## FA 20:5

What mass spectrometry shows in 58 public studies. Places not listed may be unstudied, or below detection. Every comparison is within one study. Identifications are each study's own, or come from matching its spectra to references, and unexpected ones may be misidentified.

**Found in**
- blood plasma (Homo sapiens)	11 studies
- liver (Mus musculus)	8 studies
- blood serum (Homo sapiens)	3 studies
- blood plasma (Mus musculus)	3 studies
- blood plasma (Rattus norvegicus)	3 studies
- urine (Homo sapiens)	2 studies
- feces (Mus musculus)	2 studies
- skeletal muscle (Mus musculus)	2 studies
- lung airways (Mus musculus)	2 studies
- HEK293 cells (Homo sapiens)	1 study
- liver (Homo sapiens)	1 study
- left ventricle (Homo sapiens)	1 study
- feces (Homo sapiens)	1 study
- cerebrospinal fluid (Homo sapiens)	1 study
- umbilical cord blood plasma (Homo sapiens)	1 study
- HCT116 spheroids (Homo sapiens)	1 study
- HT-29 spheroids (Homo sapiens)	1 study
- blood (Homo sapiens)	1 study
- mammary epithelial stem-like cells (Homo sapiens)	1 study
- Hep3B cells (Homo sapiens)	1 study
- MDS-L cells (Homo sapiens)	1 study
- liver (Macaca fascicularis)	1 study
- blood serum (Macaca fascicularis)	1 study
- hepatic portal vein serum (Macaca fascicularis)	1 study
- blood plasma (Mirounga angustirostris)	1 study
- heart (Mus musculus)	1 study
- adrenal gland (Mus musculus)	1 study
- brain (Mus musculus)	1 study
- brown adipose tissue (Mus musculus)	1 study
- ear skin (Mus musculus)	1 study
- eye (Mus musculus)	1 study
- kidney (Mus musculus)	1 study
- small intestine (Mus musculus)	1 study
- testis (Mus musculus)	1 study
- white adipose tissue (Mus musculus)	1 study
- gastric corpus (Mus musculus)	1 study
- epididymal adipose tissue (Mus musculus)	1 study
- cerebral cortex (Mus musculus)	1 study
- bone marrow-derived macrophages (Mus musculus)	1 study
- lung (Mus musculus)	1 study
- lung (Mus musculus with Mycobacterium tuberculosis)	1 study
- inguinal adipose tissue (Mus musculus)	1 study
- perigonadal adipose tissue (Mus musculus)	1 study
- heart ventricle (Mus musculus)	1 study
- liver tumor (Mus musculus)	1 study
- blood serum (Mus musculus)	1 study
- CD8+ T cells (Mus musculus)	1 study
- spleen (Myotis lucifugus)	1 study
- spleen (Myotis lucifugus with Pseudogymnoascus destructans)	1 study
- white adipose tissue (Myotis lucifugus)	1 study
- blood serum (Rattus norvegicus)	1 study
- optic chiasm (Xenopus laevis)	1 study
- optic tectum (Xenopus laevis)	1 study

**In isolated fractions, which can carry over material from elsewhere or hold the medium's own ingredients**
- gastric corpus, isolated glands (Mus musculus)	1 study
- heart, mitochondria (Mus musculus)	1 study
- kidney cortex, mitochondria (Rattus norvegicus)	1 study

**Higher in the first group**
- acetylated LDL preload vs untreated [bone marrow-derived macrophages from male C57BL/6J mice]: 2.7x (n=4)
- TLR3 ligand (48 h) vs untreated [bone marrow-derived macrophages from male C57BL/6J mice]: 1.6x (n=4)
- TLR2 ligand (48 h) vs untreated [bone marrow-derived macrophages differentiated in culture from C57BL/6J mice]: 1.5x (n=4)
- TLR3 ligand (48 h) vs untreated [bone marrow-derived macrophages differentiated in culture from C57BL/6J mice]: 3.2x (n=4)
- TLR7 ligand (48 h) vs untreated [bone marrow-derived macrophages differentiated in culture from C57BL/6J mice]: 1.6x (n=4)
- TLR2 ligand (48 h) vs untreated, TRIF knockout [bone marrow-derived macrophages from C57BL/6J mice]: 2.5x (n=4)
- TLR3 ligand (48 h) vs untreated [bone marrow-derived macrophages from C57BL/6J mice]: 1.7x (n=4)
- TLR4 ligand (48 h) vs untreated, in MyD88 knockout [bone marrow-derived macrophages from C57BL/6J mice]: 1.5x (n=4)
- TLR3 ligand vs untreated [bone marrow-derived macrophages from C57BL/6J mice, wild-type]: 2.1x (n=4)
- TLR4 ligand vs untreated [bone marrow-derived macrophages from C57BL/6J mice, wild-type]: 2x (n=4)
- TLR4 ligand plus interferon-gamma vs untreated [bone marrow-derived macrophages from C57BL/6J mice, wild-type]: 2x (n=4)
- TLR4 ligand vs untreated, in IFNAR knockout cells [bone marrow-derived macrophages from C57BL/6J mice, IFNAR knockout]: 1.5x (n=4)
- Fads2 knockout vs wild type [brain of 8-10 week old male C57BL/6J mice]: 7.9x (n=3)
- Pgd knockout vs Pgd flox/flox control [activated splenic CD8+ T cells from mice, cultured 24 h with anti-CD3, anti-CD28 and IL-2]: 2.1x (n=3)
- Spade vs wild type at 10 weeks [ear skin of mice at 10 weeks of age]: quantified only in Spade 10w (n=3)
- Fads2 knockout vs wild type [eye of 8-10 week old male C57BL/6J mice]: 2.3x (n=3)
- outer layer of 3D spheroid vs 2D monolayer [human HCT 116 colon carcinoma cells]: 2.6x (n=4)
- cerulenin (IC50, 48 h) vs control [human HCT 116 colorectal cancer spheroids]: 1.9x (n=5)
- oleic acid (24 h) vs basal medium, in PNPLA3(I148M) cells [human Hep3B cells expressing PNPLA3(I148M)]: 2.3x (n=12)
- TCDF vs control in wild-type mice [liver of adult male C57BL/6J wild-type mice]: 4.7x (n=4)
- acute 5% CCl4 vs olive oil control [liver of adult male mice]: 1.9x (n=6)
- 100 nM OT82 vs untreated [human MDS-L myelodysplastic syndrome cells]: 1.8x (n=4)

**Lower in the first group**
- low-fiber purified diet vs chow, both with anti-PD-1 [serum of female C57BL/6J mice bearing subcutaneous tumors]: 16x (n=8)
- transverse aortic constriction vs sham, in Pla2g6 wild-type mice [hearts of adult male C57BL/6J mice]: 1.9x (n=4)
- 12 weeks after Mycobacterium tuberculosis infection vs uninfected [lung of adult female BALB/c mice]: 1.5x (n=5)